# Spc24 (Kinetochore protein Spc24) in Rattus norvegicus

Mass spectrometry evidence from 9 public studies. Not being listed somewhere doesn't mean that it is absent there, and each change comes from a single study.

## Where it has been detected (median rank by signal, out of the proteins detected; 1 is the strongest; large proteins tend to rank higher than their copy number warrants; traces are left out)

PC12 cells | no. 460 of 3900 (1 study)
astrocytes | no. 1300 of 3700 (1 study)
primitive heart tube | no. 2700 of 7100 (1 study)
heart primordium | no. 2700 of 7200 (1 study)
INS-1 cells | no. 2700 of 5000 (1 study)
RCS cells | no. 2300 of 3400 (1 study)
INS-1E cells | no. 4500 of 10000 (1 study)
testis | no. 3500 of 5600 (1 study)

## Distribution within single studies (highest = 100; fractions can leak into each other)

fractions of INS-1E cells: cytoplasm 100, whole 53, nucleus 17, membranes 9

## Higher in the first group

24 h after oleic acid vs before treatment — lung tissue of rats — 1.9× (n=3)

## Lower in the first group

3D spheroid culture vs 2D monolayer culture — primary cells from DMBA-induced mammary tumours of female Wistar rats, expanded in culture — 1.7× (n=5)

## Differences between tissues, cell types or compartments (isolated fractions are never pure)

membrane fraction vs total lysate — Rattus norvegicus INS-1E cells — 6.7× lower (n=3)
nucleus vs total lysate — Rattus norvegicus INS-1E cells — 2.9× lower (n=3)